# CHLRE_12g510050v5, magnesium-protoporphyrin IX monomethyl ester (oxidative) cyclase, Chlamydomonas reinhardtii

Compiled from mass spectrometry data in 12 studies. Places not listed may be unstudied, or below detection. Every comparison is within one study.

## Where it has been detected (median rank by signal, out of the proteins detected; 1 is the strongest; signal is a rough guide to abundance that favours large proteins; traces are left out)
- cultured cells: rank 580 of 2600 (11 studies, middle half 400 to 800)

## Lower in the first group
- 700 nM AZD8055 (60 min) vs 0 min control [Chlamydomonas reinhardtii strain CC-2895 cells grown photoheterotrophically in TAP medium]: 1.7-fold (n=4)
- very low CO2 (24 h) vs high CO2, in wild type [Chlamydomonas reinhardtii CC-4349 cells grown photoautotrophically]: 2.9-fold (n=6)
- very low CO2 (24 h) vs high CO2, in CP12 deletion mutant [Chlamydomonas reinhardtii CC-4349 cells grown photoautotrophically]: 2.1-fold (n=6)

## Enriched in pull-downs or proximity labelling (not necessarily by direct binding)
- uL5c-HA pull-down vs untagged control, both after 15 min at 40 °C [anti-HA pull-downs of plastid ribosomes (uL5c-HA) from Chlamydomonas reinhardtii CC-1690 cells vs anti-HA pull-downs from Chlamydomonas reinhardtii CC-1690 cells without HA-tagged protein]: 8.2-fold (n=3)
- uL5c-HA pull-down vs untagged control, both after 180 min at 40 °C [anti-HA pull-downs of plastid ribosomes (uL5c-HA) from Chlamydomonas reinhardtii CC-1690 cells vs anti-HA pull-downs from Chlamydomonas reinhardtii CC-1690 cells without HA-tagged protein]: 51-fold (n=3)